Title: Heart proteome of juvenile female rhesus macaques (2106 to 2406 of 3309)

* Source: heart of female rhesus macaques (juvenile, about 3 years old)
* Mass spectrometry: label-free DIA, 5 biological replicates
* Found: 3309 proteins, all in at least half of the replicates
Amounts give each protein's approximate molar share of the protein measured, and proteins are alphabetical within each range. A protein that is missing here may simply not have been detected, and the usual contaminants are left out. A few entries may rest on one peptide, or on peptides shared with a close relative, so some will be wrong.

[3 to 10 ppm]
* A0A0H4LDQ5 – Immunglobulin light chain variable region
* A0A0H4LFP0 – Immunglobulin light chain variable region
* A0A1D5Q0H3
* A0A1D5Q108
* A0A1D5Q1M9
* A0A1D5Q311
* A0A1D5Q3Y4
* A0A1D5Q4Q7
* A0A1D5Q4X0
* A0A1D5Q6N4
* A0A1D5Q6V5
* A0A1D5Q730
* A0A1D5Q7F7
* A0A1D5Q911
* A0A1D5Q933
* A0A1D5QA61
* A0A1D5QB71
* A0A1D5QBF5
* A0A1D5QBY3
* A0A1D5QCP4
* A0A1D5QD61
* A0A1D5QDE4
* A0A1D5QDY1
* A0A1D5QEX3
* A0A1D5QH53
* A0A1D5QI27
* A0A1D5QJ08
* A0A1D5QKT2
* A0A1D5QNP8
* A0A1D5QNT4
* A0A1D5QQ90
* A0A1D5QS02
* A0A1D5QSX5
* A0A1D5QUF4
* A0A1D5QVU6
* A0A1D5QY08
* A0A1D5QY25
* A0A1D5R084
* A0A1D5R143
* A0A1D5R1Q6
* A0A1D5R3E6
* A0A1D5R483
* A0A1D5R5Z3
* A0A1D5R864
* A0A1D5R8P4
* A0A1D5RBN3
* A0A1D5RCC5
* A0A1D5RD87
* A0A1D5RFA2
* A0A1D5RFP2
* A0A1D5RGK5
* A0A1D5RHG2
* A0A1D5RJ26
* A0A1D5RJ46
* A0A1D5RJI0
* A0A1D5RJJ7
* AAK1 – AP2 associated kinase 1
* AARS1 – Alanine--tRNA ligase
* AARS2 – Alanine--tRNA ligase
* AASDHPPT – L-aminoadipate-semialdehyde dehydrogenase-phosphopantetheinyl transferase
* ACAP1 – Arf-GAP with coiled-coil, ANK repeat and PH domain-containing protein
* ACBD3 – Golgi resident protein GCP60
* ACTR2 – Actin-related protein 2
* AIMP2 – Aminoacyl tRNA synthase complex-interacting multifunctional protein 2
* ALAD – Delta-aminolevulinic acid dehydratase
* ALDH18A1 – Delta-1-pyrroline-5-carboxylate synthase
* ALDH1A3 – Aldehyde dehydrogenase 1 family member A3
* ANKMY2 – Ankyrin repeat and MYND domain-containing protein 2
* ANKRD1 – Ankyrin repeat domain-containing protein 1
* ANP32B – Acidic leucine-rich nuclear phosphoprotein 32 family member
* AP1S2 – AP complex subunit sigma
* ARHGAP17 – Rho GTPase-activating protein 17
* ARHGAP31 – Rho GTPase activating protein 31
* ARPIN – Arpin
* ARVCF – ARVCF delta catenin family member
* ATP5MJ – ATP synthase membrane subunit j
* ATP6V0A1 – V-type proton ATPase subunit a
* C17orf61 – Transmembrane protein 256
* C1QC – Complement C1q C chain
* C3 – Complement C3
* C8B – Complement component C8 beta chain
* CAMK2B – calcium/calmodulin-dependent protein kinase
* CASKIN2 – CASK interacting protein 2
* CD93 – Complement component C1q receptor
* CHMP1B – Charged multivesicular body protein 1b
* CLNS1A – Methylosome subunit pICln
* CMC1 – COX assembly mitochondrial protein
* CMYA5 – Cardiomyopathy-associated protein 5
* CNN3 – Calponin
* COA5 – Cytochrome c oxidase assembly factor 5
* COASY – Bifunctional coenzyme A synthase
* COPS2 – COP9 signalosome complex subunit 2
* COPS5 – COP9 signalosome complex subunit 5
* CRK – Adapter molecule crk
* CRKL – Crk-like protein
* CSDE1 – Cold shock domain-containing protein E1
* CYFIP1 – Cytoplasmic FMR1-interacting protein 1 isoform a
* CYP27A1 – Cytochrome P450 family 27 subfamily A member 1
* DCUN1D2 – Defective in cullin neddylation 1 domain containing 2
* DNAJB2 – DnaJ heat shock protein family (Hsp40) member B2
* DNLZ – DNL-type zinc finger
* DOCK10 – Dedicator of cytokinesis 10
* DPM3 – Dolichol-phosphate mannosyltransferase subunit 3
* EFEMP1 – EGF-containing fibulin-like extracellular matrix protein 1
* EGK_00555 – ADP-ribosylhydrolase ARH3
* EGK_01803 – ADP-ribosylation factor-like protein 8A
* EGK_01830 – Complement factor H
* EGK_02313 – Double-stranded RNA-binding protein Staufen homolog 1
* EGK_02467 – Ubiquinol-cytochrome c chaperone domain-containing protein
* EGK_04303 – CAP-Gly domain-containing protein
* EGK_04516 – La ribonucleoprotein
* EGK_07445 – Uncharacterized protein
* EGK_10250 – Peptidoglycan recognition protein 2
* EGK_10515 – Tubulin-folding cofactor B
* EGK_12054 – Coatomer subunit beta'
* EGK_12600 – Nondiscriminating glutamyl-tRNA synthetase EARS2, mitochondrial
* EGK_14004 – DUF4097 domain-containing protein
* EGK_15444 – D-aspartate oxidase
* EGK_15679 – Proton-coupled zinc antiporter SLC30A9, mitochondrial
* EGK_16567 – Microtubule-associated protein 1B
* EGK_18415 – Maleylacetoacetate isomerase
* EGK_19866 – Amine oxidase domain-containing protein
* EGK_20076 – Nebulin-related-anchoring protein
* EGK_21212 – CHCH domain-containing protein
* EIF2S3 – protein-synthesizing GTPase
* EIF3B – Eukaryotic translation initiation factor 3 subunit B
* EIF3I – Eukaryotic translation initiation factor 3 subunit I
* EIF3M – Eukaryotic translation initiation factor 3 subunit M
* F2 – Prothrombin
* F6PTJ8
* F6R6S3
* F6RSH7
* F6S139
* F6S2N2
* F6SC78
* F6UFP2
* F6UHS5
* F6VNP2
* F6X9Y3
* F6XR64
* F6ZGD7
* F7B9P7
* F7DZI0
* F7EFW1 – Ectonucleoside triphosphate diphosphohydrolase 1
* F7G8J6
* F7GI48
* F7GYP6
* F7H9S0
* F7HGY1 – Family with sequence similarity 120 member A opposite strand
* F7HRB8
* FAM98A – Family with sequence similarity 98 member A
* FASN – Fatty acid synthase
* FBXO40 – F-box protein 40
* FLAD1 – FAD synthase
* G3BP1 – Ras GTPase-activating protein-binding protein 1
* G7MJ16
* G7NS35
* GAA – Lysosomal alpha-glucosidase
* GADD45GIP1 – Large ribosomal subunit protein mL64
* GALE – UDP-glucose 4-epimerase
* GALK1 – Galactokinase
* GLS2 – glutaminase
* GMPPB – Mannose-1-phosphate guanylyltransferase catalytic subunit beta
* GNAI1 – Guanine nucleotide-binding protein G(i) subunit alpha-1
* GSK3B – Glycogen synthase kinase-3 beta
* H9FRU4
* HACD1 – Very-long-chain (3R)-3-hydroxyacyl-CoA dehydratase
* HARS1 – Histidine--tRNA ligase, cytoplasmic
* HDGF – Heparin binding growth factor
* HDGFL3 – HDGF like 3
* HIF1AN – Hypoxia-inducible factor 1-alpha inhibitor
* HINT3 – Adenosine 5'-monophosphoramidase HINT3
* HK2 – Hexokinase-2
* HRAS – small monomeric GTPase
* HRSP12 – 2-iminobutanoate/2-iminopropanoate deaminase
* IGF2R – Cation-independent mannose-6-phosphate receptor
* ISCA1 – Iron-sulfur cluster assembly 1 homolog, mitochondrial
* ITPA – Inosine triphosphate pyrophosphatase
* KLHL31 – Kelch-like protein 31
* KPNA3 – Importin subunit alpha
* KYAT3 – Kynurenine--oxoglutarate transaminase 3
* LAMTOR1 – Ragulator complex protein LAMTOR1
* LANCL2 – LanC-like protein 2
* LARS1 – Leucine--tRNA ligase, cytoplasmic
* LARS2 – leucine--tRNA ligase
* LMCD1 – LIM and cysteine-rich domains protein 1
* LOC100430319 – PZP alpha-2-macroglobulin like
* LOC705001 – glycerol kinase
* LOC711318 – 40S ribosomal protein S12
* LOC714514 – Complement C3
* LOC716161 – Protein SCO2 homolog, mitochondrial
* LOC716188 – Nipsnap homolog 3B
* LOC717946 – U8 snoRNA-decapping enzyme
* LOC720399 – 3-keto-steroid reductase/17-beta-hydroxysteroid dehydrogenase 7
* LRG1 – Leucine rich alpha-2-glycoprotein 1
* LSM6 – U6 snRNA-associated Sm-like protein LSm6
* LXN – Latexin
* LYPLA2 – palmitoyl-protein hydrolase
* Mamu-DQA1 – MHC class II protein
* Mamu-DRB1 – MHC class II antigen
* MARCHF5 – E3 ubiquitin-protein ligase MARCHF5
* MARS1 – Methionine--tRNA ligase, cytoplasmic
* MBNL1 – Muscleblind like splicing regulator 1
* MCAT – Malonyl-CoA-acyl carrier protein transacylase, mitochondrial
* MCUR1 – Mitochondrial calcium uniporter regulator 1
* ME1 – Malic enzyme
* MFGE8 – Milk fat globule EGF and factor V/VIII domain containing
* MRI1 – Methylthioribose-1-phosphate isomerase
* MROH1 – Maestro heat like repeat family member 1
* MRPS26 – Small ribosomal subunit protein mS26
* MSI2 – Musashi RNA binding protein 2
* MTCH1 – Mitochondrial carrier homolog 1
* MYG1 – MYG1 exonuclease
* MYH10 – Myosin-10
* NCSTN – Nicastrin
* NDUFAF7 – Protein arginine methyltransferase NDUFAF7
* NDUFAF8 – NADH:ubiquinone oxidoreductase complex assembly factor 8
* NENF – Neudesin
* NME3 – Nucleoside diphosphate kinase
* NMRAL1 – NmrA-like family domain-containing protein 1
* NMT1 – Glycylpeptide N-tetradecanoyltransferase
* NOL3 – Nucleolar protein 3
* NRDC – Nardilysin convertase
* NRP1 – Neuropilin
* NT5C – 5'(3')-deoxyribonucleotidase, cytosolic type
* NUDC – Nuclear migration protein nudC
* OBSL1 – Obscurin-like protein 1
* OSBP – Oxysterol-binding protein
* OSBPL1A – Oxysterol-binding protein
* OSGEP – N(6)-L-threonylcarbamoyladenine synthase
* OXSR1 – Serine/threonine-protein kinase OSR1
* PCNP – PEST proteolytic signal-containing nuclear protein
* PDE1C – Phosphodiesterase
* PDLIM7 – PDZ and LIM domain protein 7
* PDXK – Pyridoxal kinase
* PFKL – 6-phosphofructokinase type B
* PITPNB – Phosphatidylinositol transfer protein beta isoform
* PLPP3 – Phospholipid phosphatase 3
* PPM1F – Protein phosphatase 1F
* PPME1 – Protein phosphatase methylesterase 1
* PPP1R12B – Protein phosphatase 1 regulatory subunit
* PRKAA1 – 5'-AMP-activated protein kinase catalytic subunit alpha-1
* PRKAB2 – 5'-AMP-activated protein kinase subunit beta-2
* PRKAG2 – Protein kinase AMP-activated non-catalytic subunit gamma 2
* PSME2 – Proteasome activator complex subunit 2
* QPRT – Nicotinate-nucleotide pyrophosphorylase [carboxylating]
* RAB8B – small monomeric GTPase
* RABL6 – Rab-like protein 6
* RALY – RALY heteroous nuclear ribonucleoprotein
* RAP2B – Ras-related protein Rap-2
* RHOB – Rho-related GTP-binding protein RhoB
* RIC8A – Synembryn
* RPIA – Ribose-5-phosphate isomerase
* RPL3L – 60S ribosomal protein L3-like
* RPN2 – Dolichyl-diphosphooligosaccharide--protein glycosyltransferase subunit 2
* RYR2 – Ryanodine receptor 2
* SACM1L – Phosphatidylinositol-3-phosphatase SAC1
* SARS1 – Serine--tRNA ligase, cytoplasmic
* SCAMP3 – Secretory carrier-associated membrane protein
* SCARF2 – Kelch-like protein 22
* SEC31A – Protein transport protein Sec31A
* SERPINA5 – Serpin family A member 5
* SFXN3 – Sidoreflexin
* SIAE – Sialate O-acetylesterase
* SLFN5 – Schlafen family member 5
* SNTB1 – Beta-1-syntrophin
* SNX1 – Sorting nexin-1
* SNX13 – Sorting nexin 13
* SNX2 – Sorting nexin-2
* SNX5 – Sorting nexin
* SNX9 – Sorting nexin
* SORBS3 – Sorbin and SH3 domain containing 3
* SPATA20 – Spermatogenesis-associated protein 20
* SRP9 – Signal recognition particle 9 kDa protein
* STAU2 – Double-stranded RNA-binding protein Staufen homolog 2
* STX16 – Aminopeptidase like 1
* TARDBP – TAR DNA-binding protein 43
* TARS3 – threonine--tRNA ligase
* TECR – Very-long-chain enoyl-CoA reductase
* TFRC – Transferrin receptor protein 1
* THBS4 – Thrombospondin-4
* THRAP3 – Thyroid hormone receptor associated protein 3
* THSD4 – Thrombospondin type-1 domain-containing protein 4
* TIAL1 – Nucleolysin TIAR
* TIMMDC1 – Complex I assembly factor TIMMDC1, mitochondrial
* TMEM70 – Transmembrane protein 70
* TMUB1 – Transmembrane and ubiquitin-like domain-containing protein 1
* TOMM22 – Mitochondrial import receptor subunit TOM22 homolog
* TOMM40L – Translocase of outer mitochondrial membrane 40 like
* TSG101 – Tumor susceptibility 101
* TXLNB – Taxilin beta
* TXNL1 – Thioredoxin-like protein 1
* UBE3A – Ubiquitin-protein ligase E3A
* UBQLN1 – Ubiquilin 1
* UFL1 – E3 UFM1-protein ligase 1
* UGGT1 – UDP-glucose ceramide glucosyltransferase-like 1
* USO1 – General vesicular transport factor p115
* USP7 – Ubiquitin carboxyl-terminal hydrolase 7
* WARS2 – Tryptophan--tRNA ligase, mitochondrial
* ZMPSTE24 – CAAX prenyl protease
* ZPR1 – Zinc finger protein ZPR1